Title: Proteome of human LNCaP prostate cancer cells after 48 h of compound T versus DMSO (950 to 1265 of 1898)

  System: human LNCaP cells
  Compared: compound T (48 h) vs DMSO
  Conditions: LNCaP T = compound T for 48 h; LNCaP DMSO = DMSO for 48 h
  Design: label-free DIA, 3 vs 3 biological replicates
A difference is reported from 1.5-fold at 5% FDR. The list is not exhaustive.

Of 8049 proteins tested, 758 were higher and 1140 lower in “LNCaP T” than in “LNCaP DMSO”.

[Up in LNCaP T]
gene	accession	protein name	fold	same direction in
CYP2U1	Q7Z449	Cytochrome P450 2U1	1.6-fold	3/3
PTPRJ	Q12913	Receptor-type tyrosine-protein phosphatase eta	1.6-fold	3/3
MECR	Q9BV79	Enoyl-[acyl-carrier-protein] reductase, mitochondrial	1.6-fold	3/3
ADRB2	P07550	Beta-2 adrenergic receptor	1.6-fold	3/3
SYNGR1	O43759	Synaptogyrin-1	1.6-fold	3/3
DNASE2	O00115	Deoxyribonuclease-2-alpha	1.6-fold	3/3
NAALADL2	Q58DX5	Inactive N-acetylated-alpha-linked acidic dipeptidase-like protein 2	1.6-fold	3/3
RNF146	Q9NTX7	E3 ubiquitin-protein ligase RNF146	1.6-fold	3/3
NADK2	Q4G0N4	NAD kinase 2, mitochondrial	1.6-fold	3/3
ANXA1	P04083	Annexin A1	1.6-fold	3/3
SACM1L	Q9NTJ5	Phosphatidylinositol-3-phosphatase SAC1	1.6-fold	3/3
TPST2	O60704	Protein-tyrosine sulfotransferase 2	1.6-fold	3/3
DDRGK1	Q96HY6	DDRGK domain-containing protein 1	1.6-fold	3/3
MGAT5	Q09328	Alpha-1,6-mannosylglycoprotein 6-beta-N-acetylglucosaminyltransferase A	1.6-fold	3/3
TOR2A	Q5JU69	Torsin-2A	1.6-fold	3/3
MANEAL	Q5VSG8	Glycoprotein endo-alpha-1,2-mannosidase-like protein	1.6-fold	3/3
FZD2	Q14332	Frizzled-2	1.6-fold	3/3
FNDC3A	Q9Y2H6	Fibronectin type-III domain-containing protein 3A	1.6-fold	3/3
ERMP1	Q7Z2K6	Endoplasmic reticulum metallopeptidase 1	1.6-fold	3/3
NIPSNAP3A	Q9UFN0	Protein NipSnap homolog 3A	1.6-fold	3/3
ALG11	Q2TAA5	GDP-Man:Man(3)GlcNAc(2)-PP-Dol alpha-1,2-mannosyltransferase	1.6-fold	3/3
PBXIP1	Q96AQ6	Pre-B-cell leukemia transcription factor-interacting protein 1	1.6-fold	3/3
SFXN4	Q6P4A7	Sideroflexin-4	1.6-fold	3/3
NENF	Q9UMX5	Neudesin	1.6-fold	3/3
H6PD	O95479	GDH/6PGL endoplasmic bifunctional protein	1.6-fold	3/3
TRIM56	Q9BRZ2	E3 ubiquitin-protein ligase TRIM56	1.6-fold	3/3
DIPK2A	Q8NDZ4	Divergent protein kinase domain 2A	1.6-fold	3/3
ATP9A	O75110	Probable phospholipid-transporting ATPase IIA	1.6-fold	3/3
GNPAT	O15228	Dihydroxyacetone phosphate acyltransferase	1.6-fold	3/3
ECI2	O75521	Enoyl-CoA delta isomerase 2	1.6-fold	3/3
TFAM	Q00059	Transcription factor A, mitochondrial	1.6-fold	3/3
RAB3B	P20337	Ras-related protein Rab-3B	1.6-fold	3/3
TMEM165	Q9HC07	Putative divalent cation/proton antiporter TMEM165	1.6-fold	3/3
ACOT9	Q9Y305	Acyl-coenzyme A thioesterase 9, mitochondrial	1.6-fold	3/3
PIGK	Q92643	GPI-anchor transamidase	1.6-fold	3/3
ZC3HC1	Q86WB0	Zinc finger C3HC-type protein 1	1.6-fold	3/3
SRSF4	Q08170	Serine/arginine-rich splicing factor 4	1.6-fold	3/3
RXYLT1	Q9Y2B1	Ribitol-5-phosphate xylosyltransferase 1	1.6-fold	3/3
TIMM17B	O60830	Mitochondrial import inner membrane translocase subunit Tim17-B	1.6-fold	3/3
CYB5R1	Q9UHQ9	NADH-cytochrome b5 reductase 1	1.6-fold	3/3
PREB	Q9HCU5	Guanine nucleotide-exchange factor SEC12	1.6-fold	3/3
AGPAT2	O15120	1-acyl-sn-glycerol-3-phosphate acyltransferase beta	1.6-fold	3/3
ARSA	P15289	Arylsulfatase A	1.6-fold	3/3
PIGU	Q9H490	GPI-anchor transamidase component PIGU	1.6-fold	3/3
SDSL	Q96GA7	Serine dehydratase-like	1.6-fold	3/3
ACADSB	P45954	Short/branched chain specific acyl-CoA dehydrogenase, mitochondrial	1.6-fold	3/3
MCOLN1	Q9GZU1	Mucolipin-1	1.6-fold	3/3
SLC43A1	O75387	Large neutral amino acids transporter small subunit 3	1.6-fold	3/3
SLC27A1	Q6PCB7	Long-chain fatty acid transport protein 1	1.6-fold	3/3
NCLN	Q969V3	BOS complex subunit NCLN	1.6-fold	3/3
SLC25A4	P12235	ADP/ATP translocase 1	1.6-fold	3/3
ZDHHC17	Q8IUH5	Palmitoyltransferase ZDHHC17	1.6-fold	3/3
YIF1A	O95070	Protein YIF1A	1.6-fold	3/3
MYDGF	Q969H8	Myeloid-derived growth factor	1.6-fold	3/3
SUCLG2	Q96I99	Succinate--CoA ligase [GDP-forming] subunit beta, mitochondrial	1.6-fold	3/3
SLC25A13	Q9UJS0	Electrogenic aspartate/glutamate antiporter SLC25A13, mitochondrial	1.6-fold	3/3
UFSP2	Q9NUQ7	Ufm1-specific protease 2	1.6-fold	3/3
ERGIC3	Q9Y282	Endoplasmic reticulum-Golgi intermediate compartment protein 3	1.6-fold	3/3
PRKCSH	P14314	Glucosidase 2 subunit beta	1.6-fold	3/3
GGT7	Q9UJ14	Glutathione hydrolase 7	1.6-fold	3/3
ERP29	P30040	Endoplasmic reticulum resident protein 29	1.6-fold	3/3
PAFAH2	Q99487	Platelet-activating factor acetylhydrolase 2, cytoplasmic	1.6-fold	3/3
DNAJB11	Q9UBS4	DnaJ homolog subfamily B member 11	1.6-fold	3/3
JAGN1	Q8N5M9	Protein jagunal homolog 1	1.6-fold	3/3
GHDC	Q8N2G8	GH3 domain-containing protein	1.6-fold	3/3
PPA2	Q9H2U2	Inorganic pyrophosphatase 2, mitochondrial	1.6-fold	3/3
NMNAT3	Q96T66	Nicotinamide/nicotinic acid mononucleotide adenylyltransferase 3	1.6-fold	3/3
ZNF292	O60281	Zinc finger protein 292	1.6-fold	3/3
ALDH4A1	P30038	Delta-1-pyrroline-5-carboxylate dehydrogenase, mitochondrial	1.6-fold	3/3
B3GNT2	Q9NY97	N-acetyllactosaminide beta-1,3-N-acetylglucosaminyltransferase 2	1.6-fold	3/3
DDOST	P39656	Dolichyl-diphosphooligosaccharide--protein glycosyltransferase 48 kDa subunit	1.6-fold	3/3
STX19	Q8N4C7	Syntaxin-19	1.6-fold	3/3
LONP1	P36776	Lon protease homolog, mitochondrial	1.6-fold	3/3
AJM1	C9J069	Apical junction component 1 homolog	1.6-fold	3/3
GANAB	Q14697	Neutral alpha-glucosidase AB	1.6-fold	3/3
SYVN1	Q86TM6	E3 ubiquitin-protein ligase synoviolin	1.6-fold	3/3
EOLA1/EOLA2	Q8TE69	Protein EOLA1	1.6-fold	3/3
ALG2	Q9H553	Alpha-1,3/1,6-mannosyltransferase ALG2	1.6-fold	3/3
PHB1	P35232	Prohibitin 1	1.6-fold	3/3
AADAT	Q8N5Z0	Kynurenine/alpha-aminoadipate aminotransferase, mitochondrial	1.6-fold	3/3
CLK1	P49759	Dual specificity protein kinase CLK1	1.6-fold	3/3
IDH3A	P50213	Isocitrate dehydrogenase [NAD] subunit alpha, mitochondrial	1.6-fold	3/3
UGT1A7/UGT1A8	Q9HAW7	UDP-glucuronosyltransferase 1A7	1.6-fold	3/3
PLGRKT	Q9HBL7	Plasminogen receptor (KT)	1.6-fold	3/3
PIGM	Q9H3S5	GPI alpha-1,4-mannosyltransferase I, catalytic subunit	1.6-fold	3/3
EMD	P50402	Emerin	1.6-fold	3/3
CKAP4	Q07065	Cytoskeleton-associated protein 4	1.6-fold	3/3
GPALPP1	Q8IXQ4	GPALPP motifs-containing protein 1	1.6-fold	3/3
TCAIM	Q8N3R3	T-cell activation inhibitor, mitochondrial	1.6-fold	3/3
CRAT	P43155	Carnitine O-acetyltransferase	1.6-fold	3/3
CCDC51	Q96ER9	Mitochondrial potassium channel	1.6-fold	3/3
VLDLR	P98155	Very low-density lipoprotein receptor	1.6-fold	3/3
LRRC8D	Q7L1W4	Volume-regulated anion channel subunit LRRC8D	1.6-fold	3/3
ACOT8	O14734	Acyl-coenzyme A thioesterase 8	1.6-fold	3/3
HSDL2	Q6YN16	Hydroxysteroid dehydrogenase-like protein 2	1.6-fold	3/3
ISG20	Q96AZ6	Interferon-stimulated gene 20 kDa protein	1.6-fold	3/3
PLPP2	O43688	Phospholipid phosphatase 2	1.6-fold	3/3
HSPB8	Q9UJY1	Heat shock protein beta-8	1.6-fold	3/3
ACSL1	P33121	Long-chain-fatty-acid--CoA ligase 1	1.6-fold	3/3
SHMT2	P34897	Serine hydroxymethyltransferase, mitochondrial	1.6-fold	3/3
AGPAT5	Q9NUQ2	1-acyl-sn-glycerol-3-phosphate acyltransferase epsilon	1.6-fold	3/3
CARS2	Q9HA77	Probable cysteine--tRNA ligase, mitochondrial	1.6-fold	3/3
PRDX4	Q13162	Peroxiredoxin-4	1.6-fold	3/3
GK	P32189	Glycerol kinase	1.6-fold	3/3
HIBCH	Q6NVY1	3-hydroxyisobutyryl-CoA hydrolase, mitochondrial	1.6-fold	3/3
ACP2	P11117	Lysosomal acid phosphatase	1.6-fold	3/3
GPR108	Q9NPR9	Protein GPR108	1.6-fold	3/3
MTX3	Q5HYI7	Metaxin-3	1.6-fold	3/3
LAMP2	P13473	Lysosome-associated membrane glycoprotein 2	1.6-fold	3/3
CYBC1	Q9BQA9	Cytochrome b-245 chaperone 1	1.6-fold	3/3
GPR89A/GPR89B	B7ZAQ6	Golgi pH regulator A	1.6-fold	3/3
SLC20A2	Q08357	Sodium-dependent phosphate transporter 2	1.6-fold	3/3
TK2	O00142	Thymidine kinase 2, mitochondrial	1.6-fold	3/3
LGALS3BP	Q08380	Galectin-3-binding protein	1.6-fold	3/3
ATP6V0A1	Q93050	V-type proton ATPase 116 kDa subunit a 1	1.6-fold	3/3
ACOT13	Q9NPJ3	Acyl-coenzyme A thioesterase 13	1.6-fold	3/3
RNF121	Q9H920	E3 ubiquitin ligase RNF121	1.6-fold	3/3
MTHFD1L	Q6UB35	Monofunctional C1-tetrahydrofolate synthase, mitochondrial	1.6-fold	3/3
SLC17A5	Q9NRA2	Sialin	1.6-fold	3/3
SLC22A3	O75751	Solute carrier family 22 member 3	1.6-fold	3/3
PHLDB3	Q6NSJ2	Pleckstrin homology-like domain family B member 3	1.6-fold	3/3
DHRSX	Q8N5I4	Polyprenol dehydrogenase	1.6-fold	3/3
VDAC1	P21796	Non-selective voltage-gated ion channel VDAC1	1.6-fold	3/3
HSP90B1	P14625	Endoplasmin	1.6-fold	3/3
LPIN2	Q92539	Phosphatidate phosphatase LPIN2	1.6-fold	3/3
DHRS1	Q96LJ7	Dehydrogenase/reductase SDR family member 1	1.6-fold	3/3
SIPA1L2	Q9P2F8	Signal-induced proliferation-associated 1-like protein 2	1.6-fold	3/3
CLYBL	Q8N0X4	Citramalyl-CoA lyase, mitochondrial	1.6-fold	3/3
AK3	Q9UIJ7	GTP:AMP phosphotransferase AK3, mitochondrial	1.6-fold	3/3
NBAS	A2RRP1	NBAS subunit of NRZ tethering complex	1.6-fold	3/3
SGSH	P51688	N-sulphoglucosamine sulphohydrolase	1.6-fold	3/3
GARS1	P41250	Glycine--tRNA ligase	1.6-fold	3/3
ILVBL	A1L0T0	2-hydroxyacyl-CoA lyase 2	1.6-fold	3/3
RAB43	Q86YS6	Ras-related protein Rab-43	1.6-fold	3/3
FUCA1	P04066	Tissue alpha-L-fucosidase	1.6-fold	3/3
RTN4	Q9NQC3	Reticulon-4	1.6-fold	3/3
TMED4	Q7Z7H5	Transmembrane emp24 domain-containing protein 4	1.6-fold	3/3
NEDD4	P46934	E3 ubiquitin-protein ligase NEDD4	1.6-fold	3/3
ELMOD2	Q8IZ81	ELMO domain-containing protein 2	1.6-fold	3/3
ARSD	P51689	Arylsulfatase D	1.6-fold	3/3
SLC12A6	Q9UHW9	Solute carrier family 12 member 6	1.6-fold	3/3
ENTPD4	Q9Y227	Ectonucleoside triphosphate diphosphohydrolase 4	1.6-fold	3/3
ENDOD1	O94919	Endonuclease domain-containing 1 protein	1.6-fold	3/3
PCYOX1L	Q8NBM8	Prenylcysteine oxidase 1-like	1.6-fold	3/3
CHID1	Q9BWS9	Chitinase domain-containing protein 1	1.6-fold	3/3
CCDC47	Q96A33	PAT complex subunit CCDC47	1.6-fold	3/3
B4GALT1	P15291	Beta-1,4-galactosyltransferase 1	1.6-fold	3/3
TIMM44	O43615	Mitochondrial import inner membrane translocase subunit TIM44	1.6-fold	3/3
ALDH6A1	Q02252	Methylmalonate-semialdehyde/malonate-semialdehyde dehydrogenase [acylating], mitochondrial	1.6-fold	3/3
ETHE1	O95571	Persulfide dioxygenase ETHE1, mitochondrial	1.6-fold	3/3
TMEM168	Q9H0V1	Transmembrane protein 168	1.6-fold	3/3
DPP7	Q9UHL4	Dipeptidyl peptidase 2	1.6-fold	3/3
LMBRD2	Q68DH5	G-protein coupled receptor-associated protein LMBRD2	1.6-fold	3/3
PDIA3	P30101	Protein disulfide-isomerase A3	1.6-fold	3/3
HSD17B12	Q53GQ0	Very-long-chain 3-oxoacyl-CoA reductase	1.6-fold	3/3
SDHA	P31040	Succinate dehydrogenase [ubiquinone] flavoprotein subunit, mitochondrial	1.6-fold	3/3
GPRC5C	Q9NQ84	G-protein coupled receptor family C group 5 member C	1.6-fold	3/3
UFL1	O94874	E3 UFM1-protein ligase 1	1.6-fold	3/3

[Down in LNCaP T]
symbol	accession	name	fold	same direction in
GNA11	P29992	Guanine nucleotide-binding protein subunit alpha-11	2.1-fold	2/2
ZMYM1	Q5SVZ6	Zinc finger MYM-type protein 1	2.1-fold	3/3
QSER1	Q2KHR3	Glutamine and serine-rich protein 1	2.1-fold	3/3
SPICE1	Q8N0Z3	Spindle and centriole-associated protein 1	2.1-fold	3/3
KCNN2	Q9H2S1	Small conductance calcium-activated potassium channel protein 2	2.1-fold	3/3
FMO5	P49326	Flavin-containing monooxygenase 5	2.1-fold	3/3
TOPBP1	Q92547	DNA topoisomerase 2-binding protein 1	2.1-fold	3/3
NCAPG2	Q86XI2	Condensin-2 complex subunit G2	2.1-fold	3/3
FIBP	O43427	Acidic fibroblast growth factor intracellular-binding protein	2.1-fold	3/3
URGCP	Q8TCY9	Up-regulator of cell proliferation	2.1-fold	3/3
TSC2	P49815	Tuberin	2.1-fold	3/3
EAF1	Q96JC9	ELL-associated factor 1	2.1-fold	2/2
KIF23	Q02241	Kinesin-like protein KIF23	2.1-fold	3/3
JMJD4	Q9H9V9	2-oxoglutarate and iron-dependent oxygenase JMJD4	2.1-fold	3/3
DNAAF2	Q9NVR5	Protein kintoun	2.1-fold	3/3
DHFR	P00374	Dihydrofolate reductase	2.1-fold	3/3
ATF7	P17544	Cyclic AMP-dependent transcription factor ATF-7	2.1-fold	3/3
MAPKAPK2	P49137	MAP kinase-activated protein kinase 2	2.1-fold	3/3
RRP36	Q96EU6	Ribosomal RNA processing protein 36 homolog	2.1-fold	3/3
USP33	Q8TEY7	Ubiquitin carboxyl-terminal hydrolase 33	2.1-fold	3/3
MTO1	Q9Y2Z2	5-taurinomethyluridine-[tRNA] synthase subunit MTO1, mitochondrial	2.1-fold	3/3
PCMTD2	Q9NV79	Protein-L-isoaspartate O-methyltransferase domain-containing protein 2	2.1-fold	3/3
PBK	Q96KB5	Lymphokine-activated killer T-cell-originated protein kinase	2.1-fold	3/3
TXNDC9	O14530	Thioredoxin domain-containing protein 9	2.1-fold	3/3
WRAP73	Q9P2S5	WD repeat-containing protein WRAP73	2.1-fold	3/3
TRMT44	Q8IYL2	Probable tRNA (uracil-O(2)-)-methyltransferase	2-fold	2/2
NUCB1	Q02818	Nucleobindin-1	2-fold	3/3
GSTA4	O15217	Glutathione S-transferase A4	2-fold	3/3
MMACHC	Q9Y4U1	Cyanocobalamin reductase / alkylcobalamin dealkylase	2-fold	3/3
CKAP2L	Q8IYA6	Cytoskeleton-associated protein 2-like	2-fold	3/3
TRMT112	Q9UI30	Multifunctional methyltransferase subunit TRM112-like protein	2-fold	3/3
BCAR1	P56945	Breast cancer anti-estrogen resistance protein 1	2-fold	3/3
EIF4ENIF1	Q9NRA8	Eukaryotic translation initiation factor 4E transporter	2-fold	3/3
AEN	Q8WTP8	Apoptosis-enhancing nuclease	2-fold	2/2
SSX2IP	Q9Y2D8	Afadin- and alpha-actinin-binding protein	2-fold	3/3
FIRRM	Q9NSG2	FIGNL1-interacting regulator of recombination and mitosis	2-fold	3/3
NOPCHAP1	Q8N5I9	NOP protein chaperone 1	2-fold	3/3
E4F1	Q66K89	Transcription factor E4F1	2-fold	3/3
HPS6	Q86YV9	BLOC-2 complex member HPS6	2-fold	3/3
LRIF1	Q5T3J3	Ligand-dependent nuclear receptor-interacting factor 1	2-fold	3/3
SOD3	P08294	Extracellular superoxide dismutase [Cu-Zn]	2-fold	2/2
FAIM	Q9NVQ4	Fas apoptotic inhibitory molecule 1	2-fold	3/3
AMMECR1L	Q6DCA0	AMMECR1-like protein	2-fold	3/3
PLEKHJ1	Q9NW61	Pleckstrin homology domain-containing family J member 1	2-fold	3/3
EPHB4	P54760	Ephrin type-B receptor 4	2-fold	3/3
HMCES	Q96FZ2	Abasic site processing protein HMCES	2-fold	3/3
PDLIM2	Q96JY6	PDZ and LIM domain protein 2	2-fold	3/3
TSPAN14	Q8NG11	Tetraspanin-14	2-fold	3/3
PHF8	Q9UPP1	Histone lysine demethylase PHF8	2-fold	3/3
ZNF317	Q96PQ6	Zinc finger protein 317	2-fold	3/3
CMTR2	Q8IYT2	Cap-specific mRNA (nucleoside-2'-O-)-methyltransferase 2	2-fold	3/3
SNAP29	O95721	Synaptosomal-associated protein 29	2-fold	3/3
SGSM3	Q96HU1	Small G protein signaling modulator 3	2-fold	3/3
ADGRG6	Q86SQ4	Adhesion G-protein coupled receptor G6	2-fold	3/3
SPG11	Q96JI7	Spatacsin	2-fold	3/3
GTF2H2	Q13888	General transcription factor IIH subunit 2	2-fold	3/3
ASPHD1	Q5U4P2	Aspartate beta-hydroxylase domain-containing protein 1	2-fold	2/2
CEP63	Q96MT8	Centrosomal protein of 63 kDa	2-fold	3/3
UBAP2	Q5T6F2	Ubiquitin-associated protein 2	2-fold	3/3
TMEM223	A0PJW6	Transmembrane protein 223	2-fold	3/3
TXLNA	P40222	Alpha-taxilin	2-fold	3/3
MPV17L2	Q567V2	Mpv17-like protein 2	2-fold	3/3
SDC1	P18827	Syndecan-1	2-fold	3/3
POLD4	Q9HCU8	DNA polymerase delta subunit 4	2-fold	3/3
DERPC	P0CG12	Decreased expression in renal and prostate cancer protein	2-fold	3/3
LYSMD2	Q8IV50	LysM and putative peptidoglycan-binding domain-containing protein 2	2-fold	3/3
TRAPPC1	Q9Y5R8	Trafficking protein particle complex subunit 1	2-fold	3/3
TRAF7	Q6Q0C0	E3 ubiquitin-protein ligase TRAF7	2-fold	2/2
RFX7	Q2KHR2	DNA-binding protein RFX7	2-fold	3/3
PSD4	Q8NDX1	PH and SEC7 domain-containing protein 4	2-fold	3/3
OGFRL1	Q5TC84	Opioid growth factor receptor-like protein 1	2-fold	3/3
FBXW5	Q969U6	F-box/WD repeat-containing protein 5	2-fold	3/3
NHERF2	Q15599	Na(+)/H(+) exchange regulatory cofactor NHE-RF2	2-fold	3/3
ARRDC1	Q8N5I2	Arrestin domain-containing protein 1	2-fold	3/3
CSNK1E	P49674	Casein kinase I isoform epsilon	2-fold	3/3
NOSIP	Q9Y314	Nitric oxide synthase-interacting protein	2-fold	3/3
ARMC7	Q9H6L4	Armadillo repeat-containing protein 7	1.9-fold	3/3
PUS7L	Q9H0K6	Pseudouridylate synthase PUS7L	1.9-fold	3/3
CTSZ	Q9UBR2	Cathepsin Z	1.9-fold	3/3
ZNF195	O14628	Zinc finger protein 195	1.9-fold	3/3
CETN3	O15182	Centrin-3	1.9-fold	2/2
HYAL3	O43820	Hyaluronidase-3	1.9-fold	3/3
BAIAP2	Q9UQB8	BAR/IMD domain-containing adapter protein 2	1.9-fold	3/3
DDX49	Q9Y6V7	Probable ATP-dependent RNA helicase DDX49	1.9-fold	3/3
CGGBP1	Q9UFW8	CGG triplet repeat-binding protein 1	1.9-fold	3/3
TEDC1	Q86SX3	Tubulin epsilon and delta complex protein 1	1.9-fold	3/3
BTF3	P20290	Transcription factor BTF3	1.9-fold	3/3
BAIAP2L1	Q9UHR4	BAR/IMD domain-containing adapter protein 2-like 1	1.9-fold	3/3
C5orf24	Q7Z6I8	UPF0461 protein C5orf24	1.9-fold	3/3
PLD3	Q8IV08	5'-3' exonuclease PLD3	1.9-fold	3/3
BLOC1S6	Q9UL45	Biogenesis of lysosome-related organelles complex 1 subunit 6	1.9-fold	3/3
TEX30	Q5JUR7	Testis-expressed protein 30	1.9-fold	3/3
BTBD10	Q9BSF8	BTB/POZ domain-containing protein 10	1.9-fold	2/2
KBTBD7	Q8WVZ9	Kelch repeat and BTB domain-containing protein 7	1.9-fold	3/3
FBXO9	Q9UK97	F-box only protein 9	1.9-fold	3/3
MND1	Q9BWT6	Meiotic nuclear division protein 1 homolog	1.9-fold	3/3
TBC1D7	Q9P0N9	TBC1 domain family member 7	1.9-fold	3/3
CNOT6	Q9ULM6	CCR4-NOT transcription complex subunit 6	1.9-fold	3/3
METTL5	Q9NRN9	rRNA N(6)-adenosine-methyltransferase METTL5	1.9-fold	3/3
SAMD1	Q6SPF0	Sterile alpha motif domain-containing protein 1	1.9-fold	3/3
IVNS1ABP	Q9Y6Y0	Influenza virus NS1A-binding protein	1.9-fold	3/3
ZNF780A	O75290	Zinc finger protein 780A	1.9-fold	3/3
PRKCH	P24723	Protein kinase C eta type	1.9-fold	3/3
IFIH1	Q9BYX4	Interferon-induced helicase C domain-containing protein 1	1.9-fold	3/3
ZHX3	Q9H4I2	Zinc fingers and homeoboxes protein 3	1.9-fold	3/3
MCFD2	Q8NI22	Multiple coagulation factor deficiency protein 2	1.9-fold	3/3
PRUNE2	Q8WUY3	Protein prune homolog 2	1.9-fold	3/3
COBL	O75128	Protein cordon-bleu	1.9-fold	3/3
ZNF644	Q9H582	Zinc finger protein 644	1.9-fold	3/3
TP53BP2	Q13625	Apoptosis-stimulating of p53 protein 2	1.9-fold	3/3
PARVB	Q9HBI1	Beta-parvin	1.9-fold	3/3
PKMYT1	Q99640	Membrane-associated tyrosine- and threonine-specific cdc2-inhibitory kinase	1.9-fold	2/2
NKIRAS1	Q9NYS0	NF-kappa-B inhibitor-interacting Ras-like protein 1	1.9-fold	2/2
HSBP1	O75506	Heat shock factor-binding protein 1	1.9-fold	3/3
PRPF18	Q99633	Pre-mRNA-splicing factor 18	1.9-fold	3/3
C1orf198	Q9H425	Uncharacterized protein C1orf198	1.9-fold	3/3
PLEKHG3	A1L390	Pleckstrin homology domain-containing family G member 3	1.9-fold	3/3
STK25	O00506	Serine/threonine-protein kinase 25	1.9-fold	3/3
CENPX	A8MT69	Centromere protein X	1.9-fold	3/3
CDKN2A	P42771	Cyclin-dependent kinase inhibitor 2A	1.9-fold	3/3
RAF1	P04049	RAF proto-oncogene serine/threonine-protein kinase	1.9-fold	3/3
URM1	Q9BTM9	Ubiquitin-related modifier 1	1.9-fold	3/3
TRERF1	Q96PN7	Transcriptional-regulating factor 1	1.9-fold	3/3
KLHL26	Q53HC5	Kelch-like protein 26	1.9-fold	3/3
GRK6	P43250	G protein-coupled receptor kinase 6	1.9-fold	3/3
YY1AP1	Q9H869	YY1-associated protein 1	1.9-fold	3/3
SMTN	P53814	Smoothelin	1.9-fold	2/2
POC1A	Q8NBT0	POC1 centriolar protein homolog A	1.9-fold	3/3
RRM1	P23921	Ribonucleoside-diphosphate reductase large subunit	1.9-fold	3/3
SPG21	Q9NZD8	Maspardin	1.9-fold	3/3
WDR45B	Q5MNZ6	WD repeat domain phosphoinositide-interacting protein 3	1.9-fold	3/3
ESS2	Q96DF8	Splicing factor ESS-2 homolog	1.9-fold	3/3
ARHGAP39	Q9C0H5	Rho GTPase-activating protein 39	1.9-fold	2/2
RCOR1	Q9UKL0	REST corepressor 1	1.9-fold	3/3
ALKBH2	Q6NS38	DNA oxidative demethylase ALKBH2	1.9-fold	3/3
ZNF689	Q96CS4	Zinc finger protein 689	1.9-fold	2/2
FRMD8	Q9BZ67	FERM domain-containing protein 8	1.9-fold	3/3
ACTR6	Q9GZN1	Actin-related protein 6	1.9-fold	3/3
KIF4A	O95239	Chromosome-associated kinesin KIF4A	1.9-fold	3/3
MRNIP	Q6NTE8	MRN complex-interacting protein	1.9-fold	3/3
MPZL1	O95297	Myelin protein zero-like protein 1	1.9-fold	3/3
TRAPPC6A	O75865	Trafficking protein particle complex subunit 6A	1.9-fold	3/3
ZNF91	Q05481	Zinc finger protein 91	1.9-fold	3/3
FOXA1	P55317	Hepatocyte nuclear factor 3-alpha	1.9-fold	3/3
LRIG1	Q96JA1	Leucine-rich repeats and immunoglobulin-like domains protein 1	1.9-fold	3/3
WDR6	Q9NNW5	tRNA (34-2'-O)-methyltransferase regulator WDR6	1.9-fold	3/3
ATXN10	Q9UBB4	Ataxin-10	1.9-fold	3/3
ZNF511	Q8NB15	Zinc finger protein 511	1.9-fold	3/3
ITPK1	Q13572	Inositol-tetrakisphosphate 1-kinase	1.9-fold	3/3
MOB1B	Q7L9L4	MOB kinase activator 1B	1.9-fold	3/3
MCRIP2	Q9BUT9	MAPK regulated corepressor interacting protein 2	1.9-fold	3/3
LATS1	O95835	Serine/threonine-protein kinase LATS1	1.9-fold	3/3
HMMR	O75330	Hyaluronan mediated motility receptor	1.9-fold	3/3
PPM1D	O15297	Protein phosphatase 1D	1.8-fold	3/3
POLD2	P49005	DNA polymerase delta subunit 2	1.8-fold	3/3
POT1	Q9NUX5	Protection of telomeres protein 1	1.8-fold	3/3
PLCG1	P19174	1-phosphatidylinositol 4,5-bisphosphate phosphodiesterase gamma-1	1.8-fold	3/3
ZBTB7A	O95365	Zinc finger and BTB domain-containing protein 7A	1.8-fold	3/3